Title: Full-length PAIP1 anti-FLAG pull-down versus eDHFR control in human HEK293T cells

FLAG-tagged full-length PAIP1 was expressed in human HEK293T cells and captured from lysates with anti-FLAG antibody, alongside a FLAG-tagged bacterial eDHFR control. PAIP1 (poly(A)-binding protein-interacting protein 1) binds cytoplasmic poly(A)-binding proteins and promotes translation of polyadenylated mRNAs.

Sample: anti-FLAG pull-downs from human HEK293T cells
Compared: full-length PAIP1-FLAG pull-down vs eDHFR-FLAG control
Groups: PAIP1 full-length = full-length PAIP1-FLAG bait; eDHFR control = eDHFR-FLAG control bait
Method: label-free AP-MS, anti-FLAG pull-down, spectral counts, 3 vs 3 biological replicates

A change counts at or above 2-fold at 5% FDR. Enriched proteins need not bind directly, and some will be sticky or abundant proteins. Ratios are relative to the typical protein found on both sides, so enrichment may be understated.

Of 2160 proteins tested, 4 were enriched.

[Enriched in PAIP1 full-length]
PAIP1 [Q9H074]; 73-fold, q=0.002
PABPC4L/PABPC4 [P0CB38]; 5.5-fold, q=0.02
DDX21 [Q9NR30]; 5.1-fold, q=0.03
PABPC1/PABPC1L/PABPC5/… [P11940]; 3.8-fold, q=0.02

Besides PAIP1, the enriched proteins include the poly(A)-binding proteins PABPC1 and PABPC4, which are the best-known partners of PAIP1. The nucleolar RNA helicase DDX21 also co-purified. It may be bound by way of RNA.